# slc43a1a Solute carrier family 43 member 1a in Danio rerio [F2Z4V7]

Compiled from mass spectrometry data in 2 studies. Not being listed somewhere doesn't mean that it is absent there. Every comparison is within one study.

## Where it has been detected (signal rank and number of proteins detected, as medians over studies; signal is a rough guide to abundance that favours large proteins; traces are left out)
• embryo; rank 650 of 3800 (1 study)
• PAC2 cells; rank 1700 of 6400 (1 study)

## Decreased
• zebrafish PAC2 embryonic cell line cultured cells | day 14 (stationary phase) vs day 8 (exponential phase) | 2.4× (n=4)
• zebrafish PAC2 embryonic cell line cultured cells | day 28 (late stationary phase) vs day 4 (early exponential phase) | 1.9× (n=3)
• zebrafish PAC2 embryonic cell line cultured cells | day 18 (early stationary phase) vs day 7 (mid-exponential phase) | 2.3× (n=3)